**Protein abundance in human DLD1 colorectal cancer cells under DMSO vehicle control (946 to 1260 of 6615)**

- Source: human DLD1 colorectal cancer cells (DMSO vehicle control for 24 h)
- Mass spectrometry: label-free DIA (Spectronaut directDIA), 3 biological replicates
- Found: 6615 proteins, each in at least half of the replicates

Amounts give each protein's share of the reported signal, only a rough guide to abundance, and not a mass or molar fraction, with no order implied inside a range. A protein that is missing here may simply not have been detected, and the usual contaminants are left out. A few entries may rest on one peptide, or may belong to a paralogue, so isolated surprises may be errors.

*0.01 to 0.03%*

| Gene name | Description |
| --- | --- |
| ABHD14B | Putative protein-lysine deacylase ABHD14B |
| ACACA | Acetyl-CoA carboxylase 1 |
| ACAT2 | Acetyl-CoA acetyltransferase, cytosolic |
| ACBD3 | Golgi resident protein GCP60 |
| ACP1 | Low molecular weight phosphotyrosine protein phosphatase |
| ACTR1A | Alpha-centractin |
| ADD3 | Gamma-adducin |
| ADK | Adenosine kinase |
| ADRM1 | Proteasomal ubiquitin receptor ADRM1 |
| ADSL | Adenylosuccinate lyase |
| AGPS | Alkyldihydroxyacetonephosphate synthase, peroxisomal |
| AIFM1 | Apoptosis-inducing factor 1, mitochondrial |
| ALDH1B1 | Aldehyde dehydrogenase X, mitochondrial |
| ALDH3A2 | Aldehyde dehydrogenase family 3 member A2 |
| AP2A1 | AP-2 complex subunit alpha-1 |
| AP2S1 | AP-2 complex subunit sigma |
| AP3D1 | AP-3 complex subunit delta-1 |
| ARF6 | ADP-ribosylation factor 6 |
| ARFIP2 | Arfaptin-2 |
| ARHGAP1 | Rho GTPase-activating protein 1 |
| ARL1 | ADP-ribosylation factor-like protein 1 |
| ARL6IP4 | ADP-ribosylation factor-like protein 6-interacting protein 4 |
| ASPH | Aspartyl/asparaginyl beta-hydroxylase |
| ATP5MG | ATP synthase F(0) complex subunit g, mitochondrial |
| ATP5PB | ATP synthase peripheral stalk subunit b, mitochondrial |
| ATXN10 | Ataxin-10 |
| BAZ1B | Tyrosine-protein kinase BAZ1B |
| BCL10 | B-cell lymphoma/leukemia 10 |
| BCLAF1 | Bcl-2-associated transcription factor 1 |
| BOLA2 | BolA-like protein 2 |
| BOP1 | Ribosome biogenesis protein BOP1 |
| BTAF1 | TATA-binding protein-associated factor 172 |
| BZW2 | eIF5-mimic protein 1 |
| C17orf75 | Protein Njmu-R1 |
| CAPZA2 | F-actin-capping protein subunit alpha-2 |
| CARM1 | Histone-arginine methyltransferase CARM1 |
| CCDC47 | PAT complex subunit CCDC47 |
| CDC5L | Cell division cycle 5-like protein |
| CDV3 | Protein CDV3 homolog |
| CFAP20 | Cilia- and flagella-associated protein 20 |
| CHAMP1 | Chromosome alignment-maintaining phosphoprotein 1 |
| CLPP | ATP-dependent Clp protease proteolytic subunit, mitochondrial |
| CLPX | ATP-dependent clpX-like chaperone, mitochondrial |
| CLUH | Clustered mitochondria protein homolog |
| CMAS | N-acylneuraminate cytidylyltransferase |
| CMBL | Carboxymethylenebutenolidase homolog |
| COLGALT1 | Procollagen galactosyltransferase 1 |
| COPB2 | Coatomer subunit beta' |
| COPG1 | Coatomer subunit gamma-1 |
| COPS3 | COP9 signalosome complex subunit 3 |
| COPS4 | COP9 signalosome complex subunit 4 |
| COPS6 | COP9 signalosome complex subunit 6 |
| COPZ1 | Coatomer subunit zeta-1 |
| COX7A2 | Cytochrome c oxidase subunit 7A2, mitochondrial |
| CPT1A | Carnitine O-palmitoyltransferase 1, liver isoform |
| CSDE1 | Cold shock domain-containing protein E1 |
| CSNK1A1 | Casein kinase I isoform alpha |
| CTBP2 | C-terminal-binding protein 2 |
| CTSB | Cathepsin B |
| CTSL | Procathepsin L |
| CUL5 | Cullin-5 |
| CYRIB | CYFIP-related Rac1 interactor B |
| DCTN1 | Dynactin subunit 1 |
| DDI2 | Protein DDI1 homolog 2 |
| DDX27 | Probable ATP-dependent RNA helicase DDX27 |
| DIS3 | Exosome complex exonuclease RRP44 |
| DKC1 | H/ACA ribonucleoprotein complex subunit DKC1 |
| DNAJB11 | DnaJ homolog subfamily B member 11 |
| DNMT1 | DNA (cytosine-5)-methyltransferase 1 |
| DNPEP | Aspartyl aminopeptidase |
| DPM1 | Dolichol-phosphate mannosyltransferase subunit 1 |
| DSG2 | Desmoglein-2 |
| DTYMK | Thymidylate kinase |
| DYNC1I2 | Cytoplasmic dynein 1 intermediate chain 2 |
| DYNLL1 | Dynein light chain 1, cytoplasmic |
| EBNA1BP2 | Probable rRNA-processing protein EBP2 |
| ECHDC1 | Ethylmalonyl-CoA decarboxylase |
| ECPAS | Proteasome adapter and scaffold protein ECM29 |
| EDF1 | Endothelial differentiation-related factor 1 |
| EIF1AX | Eukaryotic translation initiation factor 1A, X-chromosomal |
| EIF2A | Eukaryotic translation initiation factor 2A |
| EIF2AK2 | Interferon-induced, double-stranded RNA-activated protein kinase |
| EIF3K | Eukaryotic translation initiation factor 3 subunit K |
| EMC1 | ER membrane protein complex subunit 1 |
| EMG1 | Ribosomal RNA small subunit methyltransferase NEP1 |
| EPM2AIP1 | EPM2A-interacting protein 1 |
| ERC1 | ELKS/Rab6-interacting/CAST family member 1 |
| ERCC2 | General transcription and DNA repair factor IIH helicase subunit XPD |
| ERO1A | ERO1-like protein alpha |
| FAF2 | FAS-associated factor 2 |
| FAM120A | Constitutive coactivator of PPAR-gamma-like protein 1 |
| FAU | Ubiquitin-like FUBI-ribosomal protein eS30 fusion protein |
| FUBP3 | Far upstream element-binding protein 3 |
| GAPVD1 | GTPase-activating protein and VPS9 domain-containing protein 1 |
| GAR1 | H/ACA ribonucleoprotein complex subunit 1 |
| GCHFR | GTP cyclohydrolase 1 feedback regulatory protein |
| GDPD3 | Lysophospholipase D GDPD3 |
| GFPT2 | Glutamine--fructose-6-phosphate aminotransferase [isomerizing] 2 |
| GMFB | Glia maturation factor beta |
| GNL3 | Guanine nucleotide-binding protein-like 3 |
| GSDMD | Gasdermin-D |
| GSS | Glutathione synthetase |
| GSTK1 | Glutathione S-transferase kappa 1 |
| GTF2I | General transcription factor II-I |
| HADHB | Trifunctional enzyme subunit beta, mitochondrial |
| HARS1 | Histidine--tRNA ligase, cytoplasmic |
| HAT1 | Histone acetyltransferase type B catalytic subunit |
| HAUS6 | HAUS augmin-like complex subunit 6 |
| HCFC1 | Host cell factor 1 |
| HDHD5 | Haloacid dehalogenase-like hydrolase domain-containing 5 |
| HEXB | Beta-hexosaminidase subunit beta |
| HMGA1 | High mobility group protein HMG-I/HMG-Y |
| HMGN2 | Non-histone chromosomal protein HMG-17 |
| HP1BP3 | Heterochromatin protein 1-binding protein 3 |
| HSD17B12 | Very-long-chain 3-oxoacyl-CoA reductase |
| HTATIP2 | Protein HTATIP2 |
| IDE | Insulin-degrading enzyme |
| IDH3A | Isocitrate dehydrogenase [NAD] subunit alpha, mitochondrial |
| IDI1 | Isopentenyl-diphosphate Delta-isomerase 1 |
| IFT25 | Intraflagellar transport protein 25 homolog |
| ILK | Scaffold protein ILK |
| IPO4 | Importin-4 |
| IPO9 | Importin-9 |
| ITGA3 | Integrin alpha-3 |
| ITGAV | Integrin alpha-V |
| ITGB4 | Integrin beta-4 |
| JPT2 | Jupiter microtubule associated homolog 2 |
| JUP | Junction plakoglobin |
| KDM1A | Lysine-specific histone demethylase 1A |
| KIAA2013 | Uncharacterized protein KIAA2013 |
| KIF1B | Kinesin-like protein KIF1B |
| KIF2C | Kinesin-like protein KIF2C |
| KLC1 | Kinesin light chain 1 |
| KPNA3 | Importin subunit alpha-4 |
| KRR1 | KRR1 small subunit processome component homolog |
| LASP1 | LIM and SH3 domain protein 1 |
| LETM1 | Mitochondrial proton/calcium exchanger protein |
| LGALS3 | Galectin-3 |
| LIMS1 | LIM and senescent cell antigen-like-containing domain protein 1 |
| LMAN2 | Vesicular integral-membrane protein VIP36 |
| LONP1 | Lon protease homolog, mitochondrial |
| LSM4 | U6 snRNA-associated Sm-like protein LSm4 |
| LSS | Lanosterol synthase |
| LUC7L | Putative RNA-binding protein Luc7-like 1 |
| LYPLAL1 | Lysophospholipase-like protein 1 |
| LZTFL1 | Leucine zipper transcription factor-like protein 1 |
| MACF1 | Microtubule-actin cross-linking factor 1, isoforms 1/2/3/5 |
| MAGOH | Protein mago nashi homolog |
| MANF | Mesencephalic astrocyte-derived neurotrophic factor |
| MCCC2 | Methylcrotonoyl-CoA carboxylase beta chain, mitochondrial |
| MDN1 | Midasin |
| MGST2 | Microsomal glutathione S-transferase 2 |
| MLEC | Malectin |
| MORF4L2 | Mortality factor 4-like protein 2 |
| MOV10 | Helicase MOV-10 |
| MRTO4 | mRNA turnover protein 4 homolog |
| MSH3 | DNA mismatch repair protein Msh3 |
| MYH10 | Myosin-10 |
| MYO18A | Unconventional myosin-XVIIIa |
| MYO5B | Unconventional myosin-Vb |
| MYO6 | Unconventional myosin-VI |
| MYOF | Myoferlin |
| NAA15 | N-alpha-acetyltransferase 15, NatA auxiliary subunit |
| NAE1 | NEDD8-activating enzyme E1 regulatory subunit |
| NCAPD2 | Condensin complex subunit 1 |
| NCBP1 | Nuclear cap-binding protein subunit 1 |
| NCKAP1 | Nck-associated protein 1 |
| NDUFB10 | NADH dehydrogenase [ubiquinone] 1 beta subcomplex subunit 10 |
| NDUFB9 | NADH dehydrogenase [ubiquinone] 1 beta subcomplex subunit 9 |
| NDUFS7 | NADH dehydrogenase [ubiquinone] iron-sulfur protein 7, mitochondrial |
| NDUFV1 | NADH dehydrogenase [ubiquinone] flavoprotein 1, mitochondrial |
| NIFK | MKI67 FHA domain-interacting nucleolar phosphoprotein |
| NOLC1 | Nucleolar and coiled-body phosphoprotein 1 |
| NOMO2 | BOS complex subunit NOMO2 |
| NPC2 | NPC intracellular cholesterol transporter 2 |
| NSUN2 | RNA cytosine C(5)-methyltransferase NSUN2 |
| NUDT21 | Cleavage and polyadenylation specificity factor subunit 5 |
| NUDT5 | ADP-sugar pyrophosphatase |
| NUP155 | Nuclear pore complex protein Nup155 |
| NUP210 | Nuclear pore membrane glycoprotein 210 |
| NUP50 | Nuclear pore complex protein Nup50 |
| OGDH | 2-oxoglutarate dehydrogenase complex component E1 |
| OSTC | Oligosaccharyltransferase complex subunit OSTC |
| PABPN1 | Polyadenylate-binding protein 2 |
| PAFAH1B1 | Platelet-activating factor acetylhydrolase IB subunit beta |
| PAPSS1 | Bifunctional 3'-phosphoadenosine 5'-phosphosulfate synthase 1 |
| PARP10 | Protein mono-ADP-ribosyltransferase PARP10 |
| PBK | Lymphokine-activated killer T-cell-originated protein kinase |
| PCCB | Propionyl-CoA carboxylase beta chain, mitochondrial |
| PCNP | PEST proteolytic signal-containing nuclear protein |
| PDAP1 | 28 kDa heat- and acid-stable phosphoprotein |
| PDCD6 | Programmed cell death protein 6 |
| PDHB | Pyruvate dehydrogenase E1 component subunit beta, mitochondrial |
| PDLIM5 | PDZ and LIM domain protein 5 |
| PES1 | Pescadillo homolog |
| PFKL | ATP-dependent 6-phosphofructokinase, liver type |
| PFKP | ATP-dependent 6-phosphofructokinase, platelet type |
| PGP | Glycerol-3-phosphate phosphatase |
| PITPNB | Phosphatidylinositol transfer protein beta isoform |
| PKP3 | Plakophilin-3 |
| PNPT1 | Polyribonucleotide nucleotidyltransferase 1, mitochondrial |
| PODXL | Podocalyxin |
| POLR1C | DNA-directed RNA polymerases I and III subunit RPAC1 |
| POLR2A | DNA-directed RNA polymerase subunit |
| POLR2E | DNA-directed RNA polymerases I, II, and III subunit RPABC1 |
| PPAT | Amidophosphoribosyltransferase |
| PPME1 | Protein phosphatase methylesterase 1 |
| PPP1CC | Serine/threonine-protein phosphatase PP1-gamma catalytic subunit |
| PPP4R4 | Serine/threonine-protein phosphatase 4 regulatory subunit 4 |
| PPT1 | Palmitoyl-protein thioesterase 1 |
| PREP | Prolyl endopeptidase |
| PRKRA | Interferon-inducible double-stranded RNA-dependent protein kinase activator A |
| PRMT3 | Protein arginine N-methyltransferase 3 |
| PRPF40A | Pre-mRNA-processing factor 40 homolog A |
| PRPF6 | Pre-mRNA-processing factor 6 |
| PSMA5 | Proteasome subunit alpha type-5 |
| PSMD2 | 26S proteasome non-ATPase regulatory subunit 2 |
| PSMD9 | 26S proteasome non-ATPase regulatory subunit 9 |
| PSMG1 | Proteasome assembly chaperone 1 |
| PSPH | Phosphoserine phosphatase |
| RAB10 | Ras-related protein Rab-10 |
| RAB14 | Ras-related protein Rab-14 |
| RAB21 | Ras-related protein Rab-21 |
| RABGAP1 | Rab GTPase-activating protein 1 |
| RAD23B | UV excision repair protein RAD23 homolog B |
| RALB | Ras-related protein Ral-B |
| RASA1 | Ras GTPase-activating protein 1 |
| RAVER1 | Ribonucleoprotein PTB-binding 1 |
| RBM4 | RNA-binding protein 4 |
| RBM8A | RNA-binding protein 8A |
| RFC4 | Replication factor C subunit 4 |
| RNASEH2A | Ribonuclease H2 subunit A |
| RNPS1 | RNA-binding protein with serine-rich domain 1 |
| RPA1 | Replication protein A 70 kDa DNA-binding subunit |
| RPA3 | Replication protein A 14 kDa subunit |
| RPL36AL | Ribosomal protein eL42-like |
| RPLP1 | Large ribosomal subunit protein P1 |
| RPLP2 | Large ribosomal subunit protein P2 |
| RRBP1 | Ribosome-binding protein 1 |
| RTRAF | RNA transcription, translation and transport factor protein |
| S100A11 | Protein S100-A11 |
| S100P | Protein S100-P |
| SAFB | Scaffold attachment factor B1 |
| SARS1 | Serine--tRNA ligase, cytoplasmic |
| SARS2 | Serine--tRNA ligase, mitochondrial |
| SBDS | Ribosome maturation protein SBDS |
| SCARB2 | Lysosome membrane protein 2 |
| SCP2 | Sterol carrier protein 2 |
| SCRIB | Protein scribble homolog |
| SDCBP | Syntenin-1 |
| SEC11A | Signal peptidase complex catalytic subunit SEC11A |
| SEC16A | Protein transport protein Sec16A |
| SEC61A1 | Protein transport protein Sec61 subunit alpha isoform 1 |
| SEC61B | Protein transport protein Sec61 subunit beta |
| SEC63 | Translocation protein SEC63 homolog |
| SELENBP1 | Methanethiol oxidase |
| SF1 | Splicing factor 1 |
| SH3BGRL3 | SH3 domain-binding glutamic acid-rich-like protein 3 |
| SHMT1 | Serine hydroxymethyltransferase, cytosolic |
| SLC16A1 | Monocarboxylate transporter 1 |
| SLC25A11 | Mitochondrial 2-oxoglutarate/malate carrier protein |
| SLC25A13 | Electrogenic aspartate/glutamate antiporter SLC25A13, mitochondrial |
| SLC25A22 | Mitochondrial glutamate carrier 1 |
| SNRNP40 | U5 small nuclear ribonucleoprotein 40 kDa protein |
| SNX1 | Sorting nexin-1 |
| SNX5 | Sorting nexin-5 |
| SOD2 | Superoxide dismutase [Mn], mitochondrial |
| SPCS3 | Signal peptidase complex subunit 3 |
| SPR | Sepiapterin reductase |
| SPTLC1 | Serine palmitoyltransferase 1 |
| SREK1 | Splicing regulatory glutamine/lysine-rich protein 1 |
| SRM | Spermidine synthase |
| SRPRA | Signal recognition particle receptor subunit alpha |
| SRPRB | Signal recognition particle receptor subunit beta |
| SRSF11 | Serine/arginine-rich splicing factor 11 |
| STARD4 | StAR-related lipid transfer protein 4 |
| STX7 | Syntaxin-7 |
| STXBP2 | Syntaxin-binding protein 2 |
| SUCLA2 | Succinate--CoA ligase [ADP-forming] subunit beta, mitochondrial |
| SUCLG1 | Succinate--CoA ligase [ADP/GDP-forming] subunit alpha, mitochondrial |
| TBCA | Tubulin-specific chaperone A |
| THOC2 | THO complex subunit 2 |
| TIA1 | Cytotoxic granule associated RNA binding protein TIA1 |
| TJP1 | Tight junction protein 1 |
| TJP2 | Tight junction protein 2 |
| TLN2 | Talin-2 |
| TMED9 | Transmembrane emp24 domain-containing protein 9 |
| TMEM109 | Voltage-gated monoatomic cation channel TMEM109 |
| TMEM43 | Transmembrane protein 43 |
| TMX2 | Thioredoxin-related transmembrane protein 2 |
| TOMM70 | Mitochondrial import receptor subunit TOM70 |
| TPM1 | Tropomyosin alpha-1 chain |
| TSG101 | Tumor susceptibility gene 101 protein |
| TSR1 | Pre-rRNA-processing protein TSR1 homolog |
| TST | Thiosulfate sulfurtransferase |
| U2SURP | U2 snRNP-associated SURP motif-containing protein |
| UBA2 | SUMO-activating enzyme subunit 2 |
| UBAP2L | Ubiquitin-associated protein 2-like |
| UBE2E1 | Ubiquitin-conjugating enzyme E2 E1 |
| UBE2I | SUMO-conjugating enzyme UBC9 |
| UBE2M | NEDD8-conjugating enzyme Ubc12 |
| UPF1 | Regulator of nonsense transcripts 1 |
| USP15 | Ubiquitin carboxyl-terminal hydrolase 15 |
| USP7 | Ubiquitin carboxyl-terminal hydrolase 7 |
| WDR12 | Ribosome biogenesis protein WDR12 |
| WDR33 | pre-mRNA 3' end processing protein WDR33 |
| WDR77 | Methylosome protein WDR77 |
| WFS1 | Wolframin |
| XPO5 | Exportin-5 |
| XRN2 | 5'-3' exoribonuclease 2 |
| YTHDC2 | 3'-5' RNA helicase YTHDC2 |
| ZC3H15 | Zinc finger CCCH domain-containing protein 15 |
| ZMPSTE24 | CAAX prenyl protease 1 homolog |
| ZNF706 | Zinc finger protein 706 |
| ZW10 | Centromere/kinetochore protein zw10 homolog |